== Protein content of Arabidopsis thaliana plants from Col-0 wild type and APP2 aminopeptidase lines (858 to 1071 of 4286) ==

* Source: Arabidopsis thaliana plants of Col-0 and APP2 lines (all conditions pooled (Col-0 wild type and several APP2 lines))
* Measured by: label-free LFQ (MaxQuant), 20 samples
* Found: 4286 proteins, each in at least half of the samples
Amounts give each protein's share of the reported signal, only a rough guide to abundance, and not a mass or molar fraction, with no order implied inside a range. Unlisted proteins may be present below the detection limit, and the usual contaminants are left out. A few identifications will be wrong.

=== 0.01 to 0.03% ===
* ACP3/ACP2 – Acyl carrier protein 3, chloroplastic [P25702]
* ACT11 – Actin-11 [P53496]
* ACX3 – Acyl-coenzyme A oxidase 3, peroxisomal [P0CZ23]
* ADK1 – Adenylate kinase 4 [O82514]
* AHB2 – Anaerobic nitrite reductase AHB2 [O24521]
* ALDH2C4 – Aldehyde dehydrogenase family 2 member C4 [Q56YU0]
* APA1 – Aspartic proteinase A1 [O65390]
* APT3 – Adenine phosphoribosyltransferase 3 [Q9SUW2]
* AT1G04170 – eukaryotic translation initiation factor 2 gamma subunit
* At1g07790/At5g02570 – Histone H2B.1 [Q9LQQ4]
* AT1G08520.1_neo1
* At1g21770 – Acyl-CoA N-acyltransferases (NAT) superfamily protein [AT1G21770]
* AT1G29250.1 – INVOLVED IN rRNA PROCESSING 5
* At1g32220 – Uncharacterized protein At1g32220, chloroplastic [Q9FVR6]
* At1g52510 – (thale cress) hypothetical protein [AT1G52510]
* AT1G56050.1_neo1
* At1g67280 – Probable lactoylglutathione lyase, chloroplastic [Q8W593]
* AT1G69830.1_neo1
* At2g05310 – Transmembrane protein [AT2G05310]
* At2g21160 – Translocon-associated protein subunit alpha [P45434]
* At2g30930 – Expressed protein [AT2G30930]
* At2g31240 – Putative kinesin light chain [AT2G31240]
* At2g33220 – NADH dehydrogenase [ubiquinone] 1 alpha subcomplex subunit 13-B [O49313]
* At2g34250 – AT2G34250 protein [AT2G34250]
* At2g42690 – Phospholipase A1-IIdelta [Q9SJI7]
* At2g44050 – 6,7-dimethyl-8-ribityllumazine synthase, chloroplastic [O80575]
* At3g11930 – UspA domain-containing protein [AT3G11930]
* At3g16040 – (thale cress) hypothetical protein [AT3G16040]
* At3g16530 – Lectin-like protein At3g16530 [Q9LK72]
* At3g24170 – Glutathione reductase, cytosolic [P48641]
* AT3G53750.2 – actin 3
* At3g55410 – 2-oxoglutarate dehydrogenase, E1 subunit-like protein [AT3G55410]
* AT3G58990.1_neo1
* AT3G61820.1_neo1
* At3g62530 – Uncharacterized protein At3g62530 [AT3G62530]
* At4g09040 – Uncharacterized protein AT4g09040 [AT4G09040]
* At4g22670 – FAM10 family protein At4g22670 [Q93YR3]
* At4g28440 – Uncharacterized protein At4g28440 [O49453]
* At4g29480 – (thale cress) hypothetical protein [AT4G29480]
* At4g30010 – AT4g30010/F6G3_40 [AT4G30010]
* At4g37300 – maternal effect embryo arrest 59 [AT4G37300]
* AT4G38220 – aquaporin interactor
* AT5G11200 – homolog of human UAP56 b
* At5g11770 – NADH dehydrogenase [ubiquinone] iron-sulfur protein 7, mitochondrial [Q42577]
* AT5G16660.1
* AT5G19820.1 – EMBRYO DEFECTIVE 2734, (karyopherin enabling the transport of the cytoplasmic HYL1
* At5g20950 – Beta-D-glucan exohydrolase-like protein [AT5G20950]
* At5g22580 – Stress-response A/B barrel domain-containing protein At5g22580 [Q9FK81]
* At5g27470 – Serine--tRNA ligase, cytoplasmic [Q39230]
* At5g27670 – Probable histone H2A.5 [Q94F49]
* At5g42765 – Uncharacterized protein [AT5G42765]
* AT5G59840.1
* At5g64460 – Phosphoglycerate mutase-like protein 1 [Q9FGF0]
* ATHX – Thioredoxin X, chloroplastic [Q8LD49]
* ATJ3 – Chaperone protein dnaJ 3 [Q94AW8]
* atpI – ATP synthase subunit a, chloroplastic [P56758]
* BCAT4 – Methionine aminotransferase BCAT4 [Q9LE06]
* CAD4 – Cinnamyl alcohol dehydrogenase 4 [P48523]
* CAO – Signal recognition particle 43 kDa protein, chloroplastic [O22265]
* CARA – Carbamoyl phosphate synthase small chain, chloroplastic [Q9LVW7]
* CBR2 – NADH-cytochrome b5 reductase-like protein [P83291]
* CBSX3 – CBS domain-containing protein CBSX3, mitochondrial [Q9LEV3]
* CCaP1 – Cytosolic calcium-binding protein 1 [Q9SXE9]
* CCD1 – Carotenoid 9,10(9',10')-cleavage dioxygenase 1 [O65572]
* CCT4 – T-complex protein 1 subunit delta [Q9LV21]
* CDSP32 – Thioredoxin-like protein CDSP32, chloroplastic [Q9SGS4]
* CEQORH – Chloroplast envelope quinone oxidoreductase homolog [Q9SV68]
* CIB22 – NADH dehydrogenase [ubiquinone] 1 beta subcomplex subunit 9 [Q945M1]
* CNX1 – Calnexin homolog 1 [P29402]
* cox2arabC
* COX5B-1 – Cytochrome c oxidase subunit 5b-1, mitochondrial [Q9LW15]
* CRK9 – Putative cysteine-rich receptor-like protein kinase 9 [O65469]
* CRR41 – Protein CHLORORESPIRATORY REDUCTION 41, chloroplastic [Q9C685]
* CSY4 – Citrate synthase 4, mitochondrial [P20115]
* CYN – Cyanate hydratase [O22683]
* CYT1 – Mannose-1-phosphate guanylyltransferase 1 [O22287]
* CYTB5-D – Cytochrome B5 isoform D [Q9ZWT2]
* DEGP1 – Protease Do-like 1, chloroplastic [O22609]
* DGR2 – Protein DUF642 L-GALACTONO-1,4-LACTONE-RESPONSIVE GENE 2 [Q94F20]
* DHAR1 – Glutathione S-transferase DHAR1, mitochondrial [Q9FWR4]
* DIT1 – Dicarboxylate transporter 1, chloroplastic [Q9LXV3]
* DIT2-1 – Dicarboxylate transporter 2.1, chloroplastic [Q9FMF7]
* DJ1B – Protein DJ-1 homolog B [Q9MAH3]
* DPE2 – 4-alpha-glucanotransferase DPE2 [Q8RXD9]
* E1 ALPHA – Pyruvate dehydrogenase E1 component subunit alpha-1, mitochondrial [P52901]
* EBP1 – ERBB-3 BINDING PROTEIN 1 [Q96327]
* EIF(ISO)4G1 – Eukaryotic translation initiation factor isoform 4G-1 [Q93ZT6]
* EMB1467 – NADH dehydrogenase [ubiquinone] iron-sulfur protein 1, mitochondrial [Q9FGI6]
* EMB2360 – Glutathione reductase, chloroplastic [P42770]
* FAB2 – Stearoyl-[acyl-carrier-protein] 9-desaturase 7, chloroplastic [O22832]
* FBA6 – Fructose-bisphosphate aldolase 6, cytosolic [Q9SJQ9]
* FKBP12 – Peptidyl-prolyl cis-trans isomerase FKBP12 [Q8LGG0]
* FLA13 – Fasciclin-like arabinogalactan protein 13 [Q9FFH6]
* FLA2 – Fasciclin-like arabinogalactan protein 2 [Q9SU13]
* FOLD2 – Bifunctional protein FolD 2 [Q9LHH7]
* FTSZ1 – Cell division protein FtsZ homolog 1, chloroplastic [Q42545]
* FTSZ2-1 – Cell division protein FtsZ homolog 2-1, chloroplastic [O82533]
* GGPPS1 – Heterodimeric geranylgeranyl pyrophosphate synthase large subunit 1, chloroplastic [P34802]
* GLB1 – Nitrogen regulatory protein P-II homolog [Q9ZST4]
* GRXS16 – Bifunctional monothiol glutaredoxin-S16, chloroplastic [Q8H7F6]
* GSTU17 – Glutathione S-transferase U17 [Q9FUS8]
* GWD1 – Alpha-glucan water dikinase 1, chloroplastic [Q9SAC6]
* HISN1B – ATP phosphoribosyltransferase 2, chloroplastic [Q8GSJ1]
* HISN8 – Histidinol dehydrogenase, chloroplastic [Q9C5U8]
* IDH1 – Isocitrate dehydrogenase [NAD] regulatory subunit 1, mitochondrial [Q8LFC0]
* IDH5 – Isocitrate dehydrogenase [NAD] catalytic subunit 5, mitochondrial [Q945K7]
* IF3-2 – Translation initiation factor IF3-2, chloroplastic [O82234]
* IPS1 – Inositol-3-phosphate synthase isozyme 1 [P42801]
* LPA2 – Protein LPA2 [F4KDA6]
* LYM2 – LysM domain-containing GPI-anchored protein 2 [O23006]
* MAP1B – Methionine aminopeptidase 1B, chloroplastic [Q9FV52]
* MES2 – Methylesterase 2 [O80476]
* MLP423 – MLP-like protein 423 [Q93VR4]
* nad7arabC
* ndhM – NAD(P)H-quinone oxidoreductase subunit M, chloroplastic [Q2V2S7]
* P23-1 – Co-chaperone protein p23-1 [Q8L7U4]
* PAA1 – Proteasome subunit alpha type-6-A [O81146]
* PAB2 – Polyadenylate-binding protein 2 [P42731]
* PAE1 – Proteasome subunit alpha type-5-A [O81149]
* PAP9 – Probable plastid-lipid-associated protein 9, chloroplastic [Q9M2P7]
* PBA1 – Proteasome subunit beta type-6 [Q8LD27]
* PBD2 – Proteasome subunit beta type-2-B [O24633]
* PBG1 – Proteasome subunit beta type-4 [Q7DLR9]
* PGDH1 – D-3-phosphoglycerate dehydrogenase 1, chloroplastic [O49485]
* PGI1 – Glucose-6-phosphate isomerase 1, chloroplastic [Q8H103]
* PIP1-3 – Aquaporin PIP1-3 [Q08733]
* PNSB2 – Photosynthetic NDH subunit of subcomplex B 2, chloroplastic [Q94AQ8]
* PNSL1 – Photosynthetic NDH subunit of lumenal location 1, chloroplastic [O80634]
* PNSL5 – Photosynthetic NDH subunit of lumenal location 5, chloroplastic [Q9ASS6]
* POP2 – Gamma-aminobutyrate transaminase POP2, mitochondrial [Q94CE5]
* PPA1 – Soluble inorganic pyrophosphatase 1 [Q93V56]
* PPC1 – Phosphoenolpyruvate carboxylase 1 [Q9MAH0]
* PPD3 – PsbP domain-containing protein 3, chloroplastic [Q9S720]
* PRA1B1 – PRA1 family protein B1 [Q9LYN0]
* PSAT1 – Phosphoserine aminotransferase 1, chloroplastic [Q96255]
* PSRP6 – Large ribosomal subunit protein cL38 [Q9FKP0]
* RABA1E – Ras-related protein RABA1e [O49513]
* RACK1C – Small ribosomal subunit protein RACK1x [Q9LV28]
* RAD23C – Ubiquitin receptor RAD23c [Q84L31]
* RAD52-2 – DNA repair RAD52-like protein 2, chloroplastic [Q9FIJ4]
* RAF1.2 – Rubisco accumulation factor 1.2, chloroplastic [Q9SR19]
* RANBP1A – Ran-binding protein 1 homolog a [Q9LMK7]
* RH3 – DEAD-box ATP-dependent RNA helicase 3, chloroplastic [Q8L7S8]
* RHM1 – Trifunctional UDP-glucose 4,6-dehydratase/UDP-4-keto-6-deoxy-D-glucose 3,5-epimerase/UDP-4-keto-L-rhamnose-reductase RHM1 [Q9SYM5]
* RP1 – Pyruvate, phosphate dikinase regulatory protein 1, chloroplastic [O49562]
* RPL10AB – Large ribosomal subunit protein uL1y [P59230]
* RPL13D – Large ribosomal subunit protein eL13x [Q9FF90]
* rpl23-A – Large ribosomal subunit protein uL23cz/uL23cy [P61845]
* RPL30C/RPL30A – Large ribosomal subunit protein eL30x [Q9LSA3]
* RPL32B – Large ribosomal subunit protein eL32y [Q9FHG2]
* RPL36B – Large ribosomal subunit protein eL36y [Q9M352]
* RPN8A/RPN8B – 26S proteasome non-ATPase regulatory subunit 7 homolog A [O24412]
* RPP8 – Disease resistance protein RPP8 [Q8W4J9]
* rps12-A – Small ribosomal subunit protein uS12cz/uS12cy [P62126]
* RPS21C – Small ribosomal subunit protein eS21y [Q3E902]
* RPS25B – Small ribosomal subunit protein eS25y [Q9SIK2]
* SAL1 – 3'(2'),5'-bisphosphate nucleotidase 1 [Q42546]
* SAM1 – S-adenosylmethionine synthase 1 [P23686]
* SBP2 – Selenium-binding protein 2 [Q93WN0]
* SCPL35 – Serine carboxypeptidase-like 35 [Q9LEY1]
* SCPL8 – Serine carboxypeptidase-like 8 [Q8RUW5]
* SDH – Sorbitol dehydrogenase [Q9FJ95]
* SECA1 – Protein translocase subunit SECA1, chloroplastic [Q9SYI0]
* SFGH – S-formylglutathione hydrolase [Q8LAS8]
* SOT18 – Cytosolic sulfotransferase 18 [Q9C9C9]
* STR10 – Rhodanese-like domain-containing protein 10 [Q9SR92]
* SYT1 – Synaptotagmin-1 [Q9SKR2]
* TIC55 – Protein TIC 55, chloroplastic [Q9SK50]
* TIF3A1 – Eukaryotic translation initiation factor 3 subunit A [Q9LD55]
* TIF3E1 – Eukaryotic translation initiation factor 3 subunit E [Q9C5Z3]
* TOC159 – Translocase of chloroplast 159, chloroplastic [O81283]
* TOC33 – Translocase of chloroplast 33, chloroplastic [O23680]
* TOC75-3 – Protein TOC75-3, chloroplastic [Q9STE8]
* TOL9 – TOM1-like protein 9 [Q8L860]
* TRX5 – Thioredoxin H5 [Q39241]
* TSB1/TSB2 – Tryptophan synthase beta chain 1, chloroplastic [P14671]
* VDAC2 – Mitochondrial outer membrane protein porin 2 [Q9FJX3]
* VHA-a3 – V-type proton ATPase subunit a3 [Q8W4S4]
* VHA-F – V-type proton ATPase subunit F [Q9ZQX4]
* VHA-H – V-type proton ATPase subunit H [Q9LX65]
* XTH7 – Probable xyloglucan endotransglucosylase/hydrolase protein 7 [Q8LER3]

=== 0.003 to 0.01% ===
* ABCI6 – ABC transporter I family member 6, chloroplastic [Q9CAF5]
* APM1 – Aminopeptidase M1 [Q8VZH2]
* At1g07440 – Tropinone reductase homolog At1g07440 [P0DKI3]
* At1g08110 – Lactoylglutathione lyase [Q8H0V3]
* At1g17220 – Translation initiation factor IF-2, chloroplastic [Q9SHI1]
* AT1G48860.1_neo1 – 5-enolpyruvylshikimate-3-phosphate synthase
* At2g26340 – Expressed protein [AT2G26340]
* AT3G11400 – eukaryotic translation initiation factor 3G1
* At3g18410 – NADH dehydrogenase [ubiquinone] 1 beta subcomplex subunit 10-B [Q94C12]
* AT3G52230.1
* At4g00585 – Transmembrane protein [AT4G00585]
* At4g31480 – Coatomer subunit beta-1 [Q9SV21]
* AT5G42090.1_neo1
* BTR1 – Protein BTR1 [Q9LZ82]
* CBR1 – NADH--cytochrome b5 reductase 1 [Q9ZNT1]
* CYP20-1 – Peptidyl-prolyl cis-trans isomerase CYP20-1 [Q9SP02]
* CYS6 – Cysteine proteinase inhibitor 6 [Q8H0X6]
* DHDPS2 – 4-hydroxy-tetrahydrodipicolinate synthase 2, chloroplastic [Q9FVC8]
* DIM – Delta(24)-sterol reductase [Q39085]
* FRO1 – NADH dehydrogenase [ubiquinone] iron-sulfur protein 4, mitochondrial [Q9FJW4]
* FUM1 – Fumarate hydratase 1, mitochondrial [P93033]
* GSTU13 – Glutathione S-transferase U13 [Q9FUS6]
* HCF173 – Protein HIGH CHLOROPHYLL FLUORESCENCE PHENOTYPE 173, chloroplastic [Q8W4D6]
* HINT1 – Adenylylsulfatase HINT1 [Q8GUN2]
* IPMS2 – 2-isopropylmalate synthase 2, chloroplastic [Q9C550]
* OTC – Ornithine transcarbamylase, chloroplastic [O50039]
* PAP26 – Bifunctional purple acid phosphatase 26 [Q949Y3]
* PGIP2 – Polygalacturonase inhibitor 2 [Q9M5J8]
* PIP1.4 – Probable aquaporin PIP1-4 [Q39196]
* PNSL4 – Photosynthetic NDH subunit of lumenal location 4, chloroplastic [Q9SCY3]
* PSA3 – Photosystem I assembly factor PSA3, chloroplastic [Q9M3C6]
* RPL19C – Large ribosomal subunit protein eL19y [P49693]
* TUBB6 – Tubulin beta-6 chain [P29514]